**Mus musculus Tctn2, Tectonic-2**

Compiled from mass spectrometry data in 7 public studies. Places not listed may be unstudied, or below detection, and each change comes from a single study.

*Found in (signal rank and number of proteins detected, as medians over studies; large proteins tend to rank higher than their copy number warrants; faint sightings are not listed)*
- round spermatids [#3200 of 6100 (2 studies, 3000 to 3400)]
- testis [#6000 of 9500 (2 studies, 4700 to 7200)]
- lung [#6300 of 9700 (1 study)]
- kidney glomerulus [#6100 of 8800 (1 study)]

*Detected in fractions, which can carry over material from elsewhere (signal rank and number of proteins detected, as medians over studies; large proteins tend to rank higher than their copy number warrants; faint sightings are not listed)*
- embryonic stem cells, cell surface [#300 of 1000 (1 study)]

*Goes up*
- sorted male germ cells from mouse testis | round spermatids vs late diplotene spermatocytes | 2.2× (n=3)
- sorted male germ cells from mouse testis | zygotene vs leptotene spermatocytes | 2.1× (n=3)
- sorted male germ cells from mouse testis | early pachytene vs zygotene spermatocytes | 2.7× (n=3)